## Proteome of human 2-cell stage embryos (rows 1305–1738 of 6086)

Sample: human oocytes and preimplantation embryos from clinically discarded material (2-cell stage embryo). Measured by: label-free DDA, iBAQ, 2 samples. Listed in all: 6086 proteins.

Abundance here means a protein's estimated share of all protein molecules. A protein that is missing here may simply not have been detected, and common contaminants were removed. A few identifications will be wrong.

| gene name | description | amount (ppm) |
| --- | --- | --- |
| RPL10A | Large ribosomal subunit protein uL1 | 34 |
| SH3BGRL2 | SH3 domain-binding glutamic acid-rich-like protein 2 | 34 |
| TOP1 | DNA topoisomerase 1 | 34 |
| CARS1 | Cysteine--tRNA ligase, cytoplasmic | 33 |
| RIMOC1 | RAB7A-interacting MON1-CCZ1 complex subunit 1 | 33 |
| PPCS | Phosphopantothenate--cysteine ligase | 33 |
| CHEK1 | Serine/threonine-protein kinase Chk1 | 33 |
| GNAI2 | Guanine nucleotide-binding protein G(i) subunit alpha-2 | 33 |
| RAD9A | Cell cycle checkpoint control protein RAD9A | 33 |
| PLCG2 | 1-phosphatidylinositol 4,5-bisphosphate phosphodiesterase gamma-2 | 33 |
| PDF | Peptide deformylase, mitochondrial | 33 |
| MTX1 | Metaxin-1 | 33 |
| FZD5 | Frizzled-5 | 33 |
| BSG | Basigin | 33 |
| NUFIP2 | FMR1-interacting protein NUFIP2 | 33 |
| RETREG3 | Reticulophagy regulator 3 | 33 |
| LYPLA2 | Acyl-protein thioesterase 2 | 33 |
| PLAAT3 | Phospholipase A and acyltransferase 3 | 33 |
| SEPTIN9 | Septin-9 | 33 |
| MRPS17 | Small ribosomal subunit protein uS17m | 33 |
| VKORC1L1 | Vitamin K epoxide reductase complex subunit 1-like protein 1 | 33 |
| TRAFD1 | TRAF-type zinc finger domain-containing protein 1 | 33 |
| CRAT | Carnitine O-acetyltransferase | 32 |
| RPL23 | Large ribosomal subunit protein uL14 | 32 |
| DIMT1 | Dimethyladenosine transferase | 32 |
| SRP9 | Signal recognition particle 9 kDa protein | 32 |
| PABPN1 | Polyadenylate-binding protein 2 | 32 |
| MTAP | S-methyl-5'-thioadenosine phosphorylase | 32 |
| PIK3R2 | Phosphatidylinositol 3-kinase regulatory subunit beta | 32 |
| ATP5F1EP2/ATP5F1E | ATP synthase subunit epsilon-like protein, mitochondrial | 32 |
| GEMIN5 | Gem-associated protein 5 | 32 |
| MRPL16 | Large ribosomal subunit protein uL16m | 32 |
| CAB39 | Calcium-binding protein 39 | 32 |
| GCLC | Glutamate--cysteine ligase catalytic subunit | 32 |
| SEC61A1 | Protein transport protein Sec61 subunit alpha isoform 1 | 32 |
| MRPL47 | Large ribosomal subunit protein uL29m | 32 |
| CSTF1 | Cleavage stimulation factor subunit 1 | 32 |
| RARRES2 | Retinoic acid receptor responder protein 2 | 32 |
| SRCIN1 | SRC kinase signaling inhibitor 1 | 32 |
| ZNF566 | Zinc finger protein 566 | 32 |
| IQGAP1 | Ras GTPase-activating-like protein IQGAP1 | 32 |
| COMMD3 | COMM domain-containing protein 3 | 32 |
| MOB2 | MOB kinase activator 2 | 32 |
| FXYD6 | FXYD domain-containing ion transport regulator 6 | 32 |
| KRAS | GTPase KRas | 32 |
| UQCRQ | Cytochrome b-c1 complex subunit 8 | 32 |
| ATP2A2 | Sarcoplasmic/endoplasmic reticulum calcium ATPase 2 | 32 |
| KIFBP | KIF-binding protein | 32 |
| VPS25 | Vacuolar protein-sorting-associated protein 25 | 31 |
| CSNK2A1 | Casein kinase II subunit alpha | 31 |
| LACTB2 | Endoribonuclease LACTB2 | 31 |
| UNG | Uracil-DNA glycosylase | 31 |
| NCL | Nucleolin | 31 |
| LSM14A | Protein LSM14 homolog A | 31 |
| TXLNG | Gamma-taxilin | 31 |
| CCDC25 | Coiled-coil domain-containing protein 25 | 31 |
| MRPL27 | Large ribosomal subunit protein bL27m | 31 |
| ZBED5 | Zinc finger BED domain-containing protein 5 | 31 |
| ANKEF1 | Ankyrin repeat and EF-hand domain-containing protein 1 | 31 |
| PSMD9 | 26S proteasome non-ATPase regulatory subunit 9 | 31 |
| HDGFL3 | Hepatoma-derived growth factor-related protein 3 | 31 |
| DPYSL5 | Dihydropyrimidinase-related protein 5 | 31 |
| REM2 | GTP-binding protein REM 2 | 31 |
| RAB30 | Ras-related protein Rab-30 | 31 |
| SNX2 | Sorting nexin-2 | 31 |
| BUB1B | Mitotic checkpoint serine/threonine-protein kinase BUB1 beta | 30 |
| RIC8A | Chaperone Ric-8A | 30 |
| IMPA2 | Inositol monophosphatase 2 | 30 |
| ACSL1 | Long-chain-fatty-acid--CoA ligase 1 | 30 |
| PAOX | Peroxisomal N(1)-acetyl-spermine/spermidine oxidase | 30 |
| PINX1 | PIN2/TERF1-interacting telomerase inhibitor 1 | 30 |
| MFF | Mitochondrial fission factor | 30 |
| DIP2B | Disco-interacting protein 2 homolog B | 30 |
| TPP2 | Tripeptidyl-peptidase 2 | 30 |
| STX5 | Syntaxin-5 | 30 |
| SUMO1/SUMO1P1 | Small ubiquitin-related modifier 1 | 30 |
| SNRPD2 | Small nuclear ribonucleoprotein Sm D2 | 30 |
| DMAC2L | ATP synthase subunit s, mitochondrial | 30 |
| SNX9 | Sorting nexin-9 | 30 |
| CDC27 | Cell division cycle protein 27 homolog | 30 |
| IAH1 | Isoamyl acetate-hydrolyzing esterase 1 homolog | 30 |
| DIAPH2 | Protein diaphanous homolog 2 | 30 |
| CUL4A | Cullin-4A | 30 |
| LHPP | Phospholysine phosphohistidine inorganic pyrophosphate phosphatase | 30 |
| SND1 | Staphylococcal nuclease domain-containing protein 1 | 30 |
| NDUFS2 | NADH dehydrogenase [ubiquinone] iron-sulfur protein 2, mitochondrial | 30 |
| B3GLCT | Beta-1,3-glucosyltransferase | 30 |
| SPATA7 | Spermatogenesis-associated protein 7 | 30 |
| WDR54 | WD repeat-containing protein 54 | 30 |
| RAB11FIP1 | Rab11 family-interacting protein 1 | 30 |
| PDGFRB | Platelet-derived growth factor receptor beta | 29 |
| VMA21 | Vacuolar ATPase assembly integral membrane protein VMA21 | 29 |
| SRSF1 | Serine/arginine-rich splicing factor 1 | 29 |
| TIMM9 | Mitochondrial import inner membrane translocase subunit Tim9 | 29 |
| RPL10/RPL10L | Large ribosomal subunit protein uL16 | 29 |
| RTN1 | Reticulon-1 | 29 |
| NFS1 | Cysteine desulfurase | 29 |
| NUCB2 | Nucleobindin-2 | 29 |
| PHYHD1 | Phytanoyl-CoA dioxygenase domain-containing protein 1 | 29 |
| WDCP | WD repeat and coiled-coil-containing protein | 29 |
| NECAP2 | Adaptin ear-binding coat-associated protein 2 | 29 |
| AUP1 | Lipid droplet-regulating VLDL assembly factor AUP1 | 29 |
| NHLRC2 | NHL repeat-containing protein 2 | 29 |
| MRPL42 | Large ribosomal subunit protein mL42 | 29 |
| AKAP1 | A-kinase anchor protein 1, mitochondrial | 29 |
| TMED2 | Transmembrane emp24 domain-containing protein 2 | 29 |
| MFN1 | Mitofusin-1 | 29 |
| ZNF331 | Zinc finger protein 331 | 29 |
| NUDT3 | Diphosphoinositol polyphosphate phosphohydrolase 1 | 29 |
| UBE2V1 | Ubiquitin-conjugating enzyme E2 variant 1 | 29 |
| VPS4A | Vacuolar protein sorting-associated protein 4A | 29 |
| COA1 | Cytochrome c oxidase assembly factor 1 homolog | 29 |
| ZNF106 | Zinc finger protein 106 | 29 |
| GRSF1 | G-rich sequence factor 1 | 29 |
| XRCC6 | X-ray repair cross-complementing protein 6 | 29 |
| MAT2A | S-adenosylmethionine synthase isoform type-2 | 29 |
| CDC42EP4 | Cdc42 effector protein 4 | 28 |
| PLS3 | Plastin-3 | 28 |
| UBA3 | NEDD8-activating enzyme E1 catalytic subunit | 28 |
| ZNF518B | Zinc finger protein 518B | 28 |
| NIPSNAP2 | Protein NipSnap homolog 2 | 28 |
| PCYOX1 | Prenylcysteine oxidase 1 | 28 |
| GLUD1 | Glutamate dehydrogenase 1, mitochondrial | 28 |
| FXR1 | RNA-binding protein FXR1 | 28 |
| EIF3J | Eukaryotic translation initiation factor 3 subunit J | 28 |
| CLINT1 | Clathrin interactor 1 | 28 |
| ELAVL1 | ELAV-like protein 1 | 28 |
| RPE/RPEL1 | Ribulose-phosphate 3-epimerase | 28 |
| NPHP3 | Nephrocystin-3 | 28 |
| HNRNPD | Heterogeneous nuclear ribonucleoprotein D0 | 28 |
| MPDU1 | Mannose-P-dolichol utilization defect 1 protein | 28 |
| FASN | Fatty acid synthase | 28 |
| CBX1 | Chromobox protein homolog 1 | 28 |
| HAT1 | Histone acetyltransferase type B catalytic subunit | 28 |
| UFSP2 | Ufm1-specific protease 2 | 28 |
| CUL3 | Cullin-3 | 28 |
| GLRX3 | Glutaredoxin-3 | 28 |
| SNRPD1 | Small nuclear ribonucleoprotein Sm D1 | 28 |
| UBE2O | (E3-independent) E2 ubiquitin-conjugating enzyme | 28 |
| STK26 | Serine/threonine-protein kinase 26 | 28 |
| TEX264 | Testis-expressed protein 264 | 28 |
| ADRM1 | Proteasomal ubiquitin receptor ADRM1 | 28 |
| MCAT | Malonyl-CoA-acyl carrier protein transacylase, mitochondrial | 27 |
| NT5DC3 | 5'-nucleotidase domain-containing protein 3 | 27 |
| PYCR2 | Pyrroline-5-carboxylate reductase 2 | 27 |
| MAGOH | Protein mago nashi homolog | 27 |
| CCZ1/CCZ1B | Vacuolar fusion protein CCZ1 homolog | 27 |
| RTN4IP1 | NAD(P)H oxidoreductase RTN4IP1, mitochondrial | 27 |
| NOMO2/NOMO3/NOMO1 | BOS complex subunit NOMO2 | 27 |
| CHFR | E3 ubiquitin-protein ligase CHFR | 27 |
| RHEB | GTP-binding protein Rheb | 27 |
| PYCR1 | Pyrroline-5-carboxylate reductase 1, mitochondrial | 27 |
| LSM8 | U6 snRNA-associated Sm-like protein LSm8 | 27 |
| EHD1 | EH domain-containing protein 1 | 27 |
| SAP18 | Histone deacetylase complex subunit SAP18 | 27 |
| KLHL18 | Kelch-like protein 18 | 27 |
| EIF5 | Eukaryotic translation initiation factor 5 | 27 |
| EEF1E1 | Eukaryotic translation elongation factor 1 epsilon-1 | 27 |
| PDAP1 | 28 kDa heat- and acid-stable phosphoprotein | 27 |
| SEC16A | Protein transport protein Sec16A | 27 |
| API5 | Apoptosis inhibitor 5 | 27 |
| FAM114A2 | Protein FAM114A2 | 27 |
| SIN3A | Paired amphipathic helix protein Sin3a | 27 |
| NDUFA6 | NADH dehydrogenase [ubiquinone] 1 alpha subcomplex subunit 6 | 27 |
| SEC63 | Translocation protein SEC63 homolog | 27 |
| SEC24C | Protein transport protein Sec24C | 27 |
| GRPEL2 | GrpE protein homolog 2, mitochondrial | 27 |
| ARHGEF19 | Rho guanine nucleotide exchange factor 19 | 27 |
| SCRN1 | Secernin-1 | 27 |
| SIK3 | Serine/threonine-protein kinase SIK3 | 27 |
| SFR1 | Swi5-dependent recombination DNA repair protein 1 homolog | 27 |
| ANKRD18A | Ankyrin repeat domain-containing protein 18A | 27 |
| UBR1 | E3 ubiquitin-protein ligase UBR1 | 27 |
| ELMOD2 | ELMO domain-containing protein 2 | 26 |
| SHTN1 | Shootin-1 | 26 |
| ABCD3 | ATP-binding cassette sub-family D member 3 | 26 |
| CIAO2B | Cytosolic iron-sulfur assembly component 2B | 26 |
| HSPA2 | Heat shock-related 70 kDa protein 2 | 26 |
| GPX4 | Phospholipid hydroperoxide glutathione peroxidase GPX4 | 26 |
| EIF3B | Eukaryotic translation initiation factor 3 subunit B | 26 |
| CEP89 | Centrosomal protein of 89 kDa | 26 |
| ANO10 | Anoctamin-10 | 26 |
| CSNK2A2 | Casein kinase II subunit alpha' | 26 |
| ERAL1 | GTPase Era, mitochondrial | 26 |
| PNPO | Pyridoxine-5'-phosphate oxidase | 26 |
| BTF3L4 | Transcription factor BTF3 homolog 4 | 26 |
| CTTN | Src substrate cortactin | 26 |
| TULP3 | Tubby-related protein 3 | 26 |
| MFSD10 | Major facilitator superfamily domain-containing protein 10 | 26 |
| NEFM | Neurofilament medium polypeptide | 26 |
| PABPC4 | Polyadenylate-binding protein 4 | 26 |
| REEP4 | Receptor expression-enhancing protein 4 | 26 |
| RPL32 | Large ribosomal subunit protein eL32 | 26 |
| USP11 | Ubiquitin carboxyl-terminal hydrolase 11 | 26 |
| RABGAP1 | Rab GTPase-activating protein 1 | 26 |
| DYNLT1 | Dynein light chain Tctex-type 1 | 26 |
| CTNNA1 | Catenin alpha-1 | 26 |
| NCAPD2 | Condensin complex subunit 1 | 26 |
| RPL5 | Large ribosomal subunit protein uL18 | 26 |
| WDR46 | WD repeat-containing protein 46 | 26 |
| DCTN1 | Dynactin subunit 1 | 26 |
| GTF3C2 | General transcription factor 3C polypeptide 2 | 26 |
| EFL1 | Elongation factor-like GTPase 1 | 26 |
| APOOL | MICOS complex subunit MIC27 | 26 |
| NIT1 | Deaminated glutathione amidase | 26 |
| SCAMP1 | Secretory carrier-associated membrane protein 1 | 26 |
| SEPTIN2 | Septin-2 | 26 |
| IPO8 | Importin-8 | 26 |
| XPO7 | Exportin-7 | 26 |
| BNIP1 | Vesicle transport protein SEC20 | 26 |
| NDUFV2 | NADH dehydrogenase [ubiquinone] flavoprotein 2, mitochondrial | 26 |
| LAMTOR4 | Ragulator complex protein LAMTOR4 | 25 |
| AMPD2 | AMP deaminase 2 | 25 |
| NUDT14 | Uridine diphosphate glucose pyrophosphatase NUDT14 | 25 |
| AIMP2 | Aminoacyl tRNA synthase complex-interacting multifunctional protein 2 | 25 |
| PEX14 | Peroxisomal membrane protein PEX14 | 25 |
| FXN | Frataxin, mitochondrial | 25 |
| MTMR14 | Phosphatidylinositol-3,5-bisphosphate 3-phosphatase MTMR14 | 25 |
| PIGS | GPI-anchor transamidase component PIGS | 25 |
| EPN1 | Epsin-1 | 25 |
| N4BP2L2 | NEDD4-binding protein 2-like 2 | 25 |
| REEP5 | Receptor expression-enhancing protein 5 | 25 |
| MRPL20 | Large ribosomal subunit protein bL20m | 25 |
| PISD | Phosphatidylserine decarboxylase proenzyme, mitochondrial | 25 |
| EFNA5 | Ephrin-A5 | 25 |
| MLXIPL | Carbohydrate-responsive element-binding protein | 25 |
| ADO | 2-aminoethanethiol dioxygenase | 25 |
| MINPP1 | Multiple inositol polyphosphate phosphatase 1 | 25 |
| ACYP1 | Acylphosphatase-1 | 25 |
| TRAPPC3 | Trafficking protein particle complex subunit 3 | 25 |
| TRIP13 | Pachytene checkpoint protein 2 homolog | 25 |
| JMJD7 | Bifunctional peptidase and (3S)-lysyl hydroxylase JMJD7 | 25 |
| RASA1 | Ras GTPase-activating protein 1 | 25 |
| CTNND1 | Catenin delta-1 | 25 |
| TCOF1 | Treacle protein | 25 |
| HENMT1 | Small RNA 2'-O-methyltransferase | 25 |
| PGGT1B | Geranylgeranyl transferase type-1 subunit beta | 25 |
| NDUFB4 | NADH dehydrogenase [ubiquinone] 1 beta subcomplex subunit 4 | 25 |
| FRAS1 | Extracellular matrix organizing protein FRAS1 | 25 |
| RPL24 | Large ribosomal subunit protein eL24 | 25 |
| STT3B | Dolichyl-diphosphooligosaccharide--protein glycosyltransferase subunit STT3B | 24 |
| KLHDC7A | Kelch domain-containing protein 7A | 24 |
| VPS45 | Vacuolar protein sorting-associated protein 45 | 24 |
| ULK3 | Serine/threonine-protein kinase ULK3 | 24 |
| ACAD8 | Isobutyryl-CoA dehydrogenase, mitochondrial | 24 |
| DTL | Denticleless protein homolog | 24 |
| KRT18 | Keratin, type I cytoskeletal 18 | 24 |
| TRMT10C | tRNA methyltransferase 10 homolog C | 24 |
| HLA-C | HLA class I histocompatibility antigen, C alpha chain | 24 |
| XRCC5 | X-ray repair cross-complementing protein 5 | 24 |
| CAPN6 | Calpain-6 | 24 |
| VBP1 | Prefoldin subunit 3 | 24 |
| PSMD8 | 26S proteasome non-ATPase regulatory subunit 8 | 24 |
| ACAD9 | Complex I assembly factor ACAD9, mitochondrial | 24 |
| NDUFS8 | NADH dehydrogenase [ubiquinone] iron-sulfur protein 8, mitochondrial | 24 |
| TARDBP | TAR DNA-binding protein 43 | 24 |
| RAB3GAP2 | Rab3 GTPase-activating protein non-catalytic subunit | 24 |
| SLC3A2 | Amino acid transporter heavy chain SLC3A2 | 24 |
| DTYMK | Thymidylate kinase | 24 |
| TPBG | Trophoblast glycoprotein | 24 |
| ATAD1 | Outer mitochondrial transmembrane helix translocase | 24 |
| MRPL18 | Large ribosomal subunit protein uL18m | 24 |
| TKFC | Triokinase/FMN cyclase | 24 |
| SCLT1 | Sodium channel and clathrin linker 1 | 24 |
| PGP | Glycerol-3-phosphate phosphatase | 24 |
| STK38 | Serine/threonine-protein kinase 38 | 24 |
| IREB2 | Iron-responsive element-binding protein 2 | 24 |
| TMED3 | Transmembrane emp24 domain-containing protein 3 | 24 |
| BNC2 | Zinc finger protein basonuclin-2 | 24 |
| LAMB1 | Laminin subunit beta-1 | 24 |
| SNX15 | Sorting nexin-15 | 24 |
| DHX29 | ATP-dependent RNA helicase DHX29 | 24 |
| NDUFB3 | NADH dehydrogenase [ubiquinone] 1 beta subcomplex subunit 3 | 24 |
| CD151 | CD151 antigen | 24 |
| TRIM71 | E3 ubiquitin-protein ligase TRIM71 | 24 |
| CIAO1 | Probable cytosolic iron-sulfur protein assembly protein CIAO1 | 24 |
| CHMP7 | Charged multivesicular body protein 7 | 23 |
| ENOPH1 | Enolase-phosphatase E1 | 23 |
| PPP1CB | Serine/threonine-protein phosphatase PP1-beta catalytic subunit | 23 |
| SESN3 | Sestrin-3 | 23 |
| UQCRFS1/UQCRFS1P1 | Cytochrome b-c1 complex subunit Rieske, mitochondrial | 23 |
| MCM5 | DNA replication licensing factor MCM5 | 23 |
| MINDY3 | Ubiquitin carboxyl-terminal hydrolase MINDY-3 | 23 |
| LGALS3BP | Galectin-3-binding protein | 23 |
| GEMIN2 | Gem-associated protein 2 | 23 |
| GM2A | Ganglioside GM2 activator | 23 |
| RBBP9 | Serine hydrolase RBBP9 | 23 |
| APOE | Apolipoprotein E | 23 |
| PFKP | ATP-dependent 6-phosphofructokinase, platelet type | 23 |
| ANXA5 | Annexin A5 | 23 |
| SKIC2 | Superkiller complex protein 2 | 23 |
| PSME1 | Proteasome activator complex subunit 1 | 23 |
| DNAJC10 | DnaJ homolog subfamily C member 10 | 23 |
| RPS26/RPS26P11 | Small ribosomal subunit protein eS26 | 23 |
| LACTB | Serine beta-lactamase-like protein LACTB, mitochondrial | 23 |
| CLPTM1L | Lipid scramblase CLPTM1L | 23 |
| EBP | 3-beta-hydroxysteroid-Delta(8),Delta(7)-isomerase | 23 |
| ROMO1 | Reactive oxygen species modulator 1 | 23 |
| STX3 | Syntaxin-3 | 23 |
| SNX6 | Sorting nexin-6 | 23 |
| TRAPPC4 | Trafficking protein particle complex subunit 4 | 23 |
| L1CAM | Neural cell adhesion molecule L1 | 23 |
| TMEM214 | Transmembrane protein 214 | 23 |
| BCL2L13 | Bcl-2-like protein 13 | 23 |
| MAPRE3 | Microtubule-associated protein RP/EB family member 3 | 23 |
| UBL4A | Ubiquitin-like protein 4A | 22 |
| PEA15 | Astrocytic phosphoprotein PEA-15 | 22 |
| LRP6 | Low-density lipoprotein receptor-related protein 6 | 22 |
| CCDC50 | Coiled-coil domain-containing protein 50 | 22 |
| ARL15 | ADP-ribosylation factor-like protein 15 | 22 |
| NDUFA9 | NADH dehydrogenase [ubiquinone] 1 alpha subcomplex subunit 9, mitochondrial | 22 |
| GMEB1 | Glucocorticoid modulatory element-binding protein 1 | 22 |
| HNRNPA3 | Heterogeneous nuclear ribonucleoprotein A3 | 22 |
| EXOC3 | Exocyst complex component 3 | 22 |
| LRATD2 | Protein LRATD2 | 22 |
| NPC2 | NPC intracellular cholesterol transporter 2 | 22 |
| NDRG1 | Protein NDRG1 | 22 |
| PDIA5 | Protein disulfide-isomerase A5 | 22 |
| DPEP1 | Dipeptidase 1 | 22 |
| MRPL23 | Large ribosomal subunit protein uL23m | 22 |
| EPB41 | Protein 4.1 | 22 |
| NDC1 | Nucleoporin NDC1 | 22 |
| CCNA2 | Cyclin-A2 | 22 |
| PPIH | Peptidyl-prolyl cis-trans isomerase H | 22 |
| ZDHHC18 | Palmitoyltransferase ZDHHC18 | 22 |
| KPNA4 | Importin subunit alpha-3 | 22 |
| PPP6C | Serine/threonine-protein phosphatase 6 catalytic subunit | 22 |
| GPAA1 | GPI-anchor transamidase component GPAA1 | 22 |
| C6orf89 | Bombesin receptor-activated protein C6orf89 | 22 |
| RPL39P5/RPL39 | Putative ribosomal protein eL39-like 5 | 22 |
| COX6C | Cytochrome c oxidase subunit 6C | 22 |
| LAMP2 | Lysosome-associated membrane glycoprotein 2 | 22 |
| BMP15 | Bone morphogenetic protein 15 | 22 |
| MRPL21 | Large ribosomal subunit protein bL21m | 22 |
| KIF7 | Kinesin-like protein KIF7 | 22 |
| PFKM | ATP-dependent 6-phosphofructokinase, muscle type | 22 |
| SBK1 | Serine/threonine-protein kinase SBK1 | 22 |
| NCK2 | Cytoplasmic protein NCK2 | 22 |
| CENPU | Centromere protein U | 22 |
| NIF3L1 | NIF3-like protein 1 | 22 |
| FCSK | L-fucose kinase | 21 |
| SCAMP2 | Secretory carrier-associated membrane protein 2 | 21 |
| SLC25A46 | Mitochondrial outer membrane protein SLC25A46 | 21 |
| SRP14 | Signal recognition particle 14 kDa protein | 21 |
| LAMA1 | Laminin subunit alpha-1 | 21 |
| GALT | Galactose-1-phosphate uridylyltransferase | 21 |
| HBS1L | HBS1-like protein | 21 |
| SMAP | Small acidic protein | 21 |
| RPS21 | Small ribosomal subunit protein eS21 | 21 |
| CYP20A1 | Cytochrome P450 20A1 | 21 |
| STEAP2 | Metalloreductase STEAP2 | 21 |
| CCDC22 | Coiled-coil domain-containing protein 22 | 21 |
| TRAPPC6B | Trafficking protein particle complex subunit 6B | 21 |
| TRA2B | Transformer-2 protein homolog beta | 21 |
| ERO1A | ERO1-like protein alpha | 21 |
| SNF8 | Vacuolar-sorting protein SNF8 | 21 |
| CNP | 2',3'-cyclic-nucleotide 3'-phosphodiesterase | 21 |
| AP3D1 | AP-3 complex subunit delta-1 | 21 |
| FBXO10 | F-box only protein 10 | 21 |
| KHDC4 | KH homology domain-containing protein 4 | 21 |
| MGME1 | Mitochondrial genome maintenance exonuclease 1 | 21 |
| PRRC1 | Protein PRRC1 | 21 |
| PRUNE1 | Exopolyphosphatase PRUNE1 | 21 |
| BRD1 | Bromodomain-containing protein 1 | 21 |
| CKMT1A | Creatine kinase U-type, mitochondrial | 21 |
| ATP6V0A1 | V-type proton ATPase 116 kDa subunit a 1 | 21 |
| ATL2 | Atlastin-2 | 21 |
| GNE | Bifunctional UDP-N-acetylglucosamine 2-epimerase/N-acetylmannosamine kinase | 21 |
| OGDHL | 2-oxoglutarate dehydrogenase-like, mitochondrial | 21 |
| TAB2 | TGF-beta-activated kinase 1 and MAP3K7-binding protein 2 | 21 |
| SLC25A10 | Mitochondrial dicarboxylate carrier | 21 |
| ANKRD50 | Ankyrin repeat domain-containing protein 50 | 21 |
| EIF4ENIF1 | Eukaryotic translation initiation factor 4E transporter | 21 |
| NDUFS7 | NADH dehydrogenase [ubiquinone] iron-sulfur protein 7, mitochondrial | 20 |
| EMC2 | ER membrane protein complex subunit 2 | 20 |
| NAPB | Beta-soluble NSF attachment protein | 20 |
| HMGA1 | High mobility group protein HMG-I/HMG-Y | 20 |
| STOM | Stomatin | 20 |
| CROCC | Rootletin | 20 |
| AP1S1 | AP-1 complex subunit sigma-1A | 20 |
| AKT1 | RAC-alpha serine/threonine-protein kinase | 20 |
| EIF3L | Eukaryotic translation initiation factor 3 subunit L | 20 |
| KNSTRN | Small kinetochore-associated protein | 20 |
| PMVK | Phosphomevalonate kinase | 20 |
| LDHB | L-lactate dehydrogenase B chain | 20 |
| DNAH17 | Dynein axonemal heavy chain 17 | 20 |
| RBM10 | RNA-binding protein 10 | 20 |
| BCAT1 | Branched-chain-amino-acid aminotransferase, cytosolic | 20 |
| MPC2 | Mitochondrial pyruvate carrier 2 | 20 |
| VRK2 | Serine/threonine-protein kinase VRK2 | 20 |
| ENTR1 | Endosome-associated-trafficking regulator 1 | 20 |
| MBOAT7 | Membrane-bound acylglycerophosphatidylinositol O-acyltransferase MBOAT7 | 20 |
| PGM2 | Phosphopentomutase | 20 |
| MB21D2 | Nucleotidyltransferase MB21D2 | 20 |
| NAT14 | Probable N-acetyltransferase 14 | 20 |
| COMMD10 | COMM domain-containing protein 10 | 20 |
| RRM2B | Ribonucleoside-diphosphate reductase subunit M2 B | 20 |
| ABHD12 | Lysophosphatidylserine lipase ABHD12 | 20 |
| EIF3C/EIF3CL | Eukaryotic translation initiation factor 3 subunit C | 20 |
| PRKRA | Interferon-inducible double-stranded RNA-dependent protein kinase activator A | 20 |
| AGK | Acylglycerol kinase, mitochondrial | 20 |
| MYSM1 | Deubiquitinase MYSM1 | 20 |
| ALDH18A1 | Delta-1-pyrroline-5-carboxylate synthase | 20 |
| CSTF2T | Cleavage stimulation factor subunit 2 tau variant | 20 |
| PCYOX1L | Prenylcysteine oxidase 1-like | 20 |
| MZT1 | Mitotic-spindle organizing protein 1 | 20 |
| KIF4A | Chromosome-associated kinesin KIF4A | 20 |
| COLGALT1 | Procollagen galactosyltransferase 1 | 20 |
| DHRS7B | Dehydrogenase/reductase SDR family member 7B | 20 |
| XPOT | Exportin-T | 20 |
| TMEM132A | Transmembrane protein 132A | 20 |
| GIT2 | ARF GTPase-activating protein GIT2 | 20 |
| SHMT1 | Serine hydroxymethyltransferase, cytosolic | 20 |
| WDR37 | WD repeat-containing protein 37 | 20 |
| VIM | Vimentin | 20 |
| NDUFA13 | NADH dehydrogenase [ubiquinone] 1 alpha subcomplex subunit 13 | 19 |
| ISYNA1 | Inositol-3-phosphate synthase 1 | 19 |
| PTBP1 | Polypyrimidine tract-binding protein 1 | 19 |
| DGAT1 | Diacylglycerol O-acyltransferase 1 | 19 |
| NUP43 | Nucleoporin Nup43 | 19 |
| ERMP1 | Endoplasmic reticulum metallopeptidase 1 | 19 |
| ACTN1 | Alpha-actinin-1 | 19 |
| PC | Pyruvate carboxylase, mitochondrial | 19 |
| STX7 | Syntaxin-7 | 19 |
| ADK | Adenosine kinase | 19 |
| RAB8B | Ras-related protein Rab-8B | 19 |
| MT-ATP8 | ATP synthase F(0) complex subunit 8 | 19 |
| NRAP | Nebulin-related-anchoring protein | 19 |
| TIMMDC1 | Complex I assembly factor TIMMDC1, mitochondrial | 19 |
| CIT | Citron Rho-interacting kinase | 19 |
| UBE2Q2 | Ubiquitin-conjugating enzyme E2 Q2 | 19 |
| IRF6 | Interferon regulatory factor 6 | 19 |
| DNPH1 | 5-hydroxymethyl-dUMP N-hydrolase | 19 |
| RBP1 | Retinol-binding protein 1 | 19 |